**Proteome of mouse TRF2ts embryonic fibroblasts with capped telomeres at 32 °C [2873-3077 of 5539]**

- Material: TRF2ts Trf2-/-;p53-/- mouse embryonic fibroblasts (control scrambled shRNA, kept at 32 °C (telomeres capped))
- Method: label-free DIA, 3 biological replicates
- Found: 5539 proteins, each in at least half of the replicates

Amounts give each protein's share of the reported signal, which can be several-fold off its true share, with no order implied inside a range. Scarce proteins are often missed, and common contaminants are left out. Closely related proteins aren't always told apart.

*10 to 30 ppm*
- Abcf3
- Abi3
- Akirin2
- Aldh1a1
- Appl1
- Arfrp1
- Arhgap35
- Arl2
- Armc1
- Aspscr1
- Atl2
- Atp6ap2
- Atp6v0a1
- B1ARW8 – Uncharacterized protein C1orf122 homolog
- Bag1
- Bbln
- Bclaf3
- Bloc1s3
- Cbr4
- Cc2d1b
- Ccdc9
- Cdk6
- Cdk9
- Celf2
- Chchd6
- Chd8
- Cmtr1
- Col2a1
- Col5a1
- Colec12
- Commd1
- Cpne2
- Cryz
- Csnk1e
- Cstf3
- Cttnbp2nl
- Cux1
- Cybc1
- Dapk3
- Dcaf1
- Dcaf15
- Dhrs13
- Diaph3
- Dnaja3
- Dnajc17
- Dtd1
- Dynll2
- E2f4
- Ect2
- Eefsec
- Eif1ad
- Eif2b2
- Eif4g3
- Eml4
- Eno3
- Ep400
- Epdr1
- Erlin2
- Esyt1
- Exosc7
- Fam114a2
- Fam32a
- Fdxr
- Fech
- Fez2
- Fignl1
- Fkbp15
- Fndc3b
- Fosl2
- Gabpb1
- Gdpd1
- Gfer
- Gga3
- Gins3
- Gnai1/Gnai2/Gnai3
- Gnaq
- Golph3l
- Gtf3c5
- Hdac2
- Hexim1
- Hint2
- Hirip3
- Hspa2
- Idi1
- Ikbkg
- Ints12
- Irf2bp1
- Junb
- Khdc4
- Kif15
- Kif1b
- Kirrel1
- Klhdc4
- Lrch3
- Lrrfip2
- Lss
- Maip1
- Map4k5
- Mapk14
- Mapk8
- Mcat
- Mdc1
- Med20
- Mical2
- Micos13
- Mre11
- Mrpl3
- Mrpl33
- Mrpl41
- Mrpl44
- Mrpl45
- Mrps9
- Mrtfb
- Mta1
- Mtf2
- Mtm1
- Mtmr2
- Myo9b
- Mzt2
- Naa30
- Naa40
- Ndufa12
- Ndufb10
- Ndufs6
- Ndufs7
- Ndufs8
- Nif3l1
- Nucb2
- Numbl
- Orc2
- Osbpl9
- Osgep
- Pbx1
- Pcnt
- Pdxp
- Pecr
- Pfkl
- Phldb2
- Pinx1
- Pip4k2c
- Pkd2
- Pmm1
- Pold3
- Polr1b
- Polr3g
- Ppil2
- Ppp1r2
- Prmt3
- Prmt7
- Psmd10
- Ptcd2
- Ptpa
- Pttg1
- Pttg1ip
- Rabep2
- Rabepk
- Rbm26
- Rbm33
- Rcor1
- Rdh11
- Rnaseh2b
- Rnaseh2c
- Rnf126
- RO60
- Rock1
- Romo1
- Samm50
- Sar1b
- Scaf1
- Scyl1
- Sec63
- Sfswap
- Shroom2
- Slc12a4
- Slc4a7
- Soat1
- Sp1
- Srp19
- Srpra
- Suox
- Tcf25
- Tcf3
- Tex10
- Tfe3
- Tgfbr2
- Thoc7
- Tmco1
- Tmed4
- Tmem131
- Tmem214
- Tnfaip3
- Toe1
- Tox4
- Trim16
- Ttc27
- Tulp3
- Ube2a
- Ube3a
- Unc119b
- Upf2
- Vma22
- Vti1a
- Wdr55
- Ythdc2
- Zbtb7a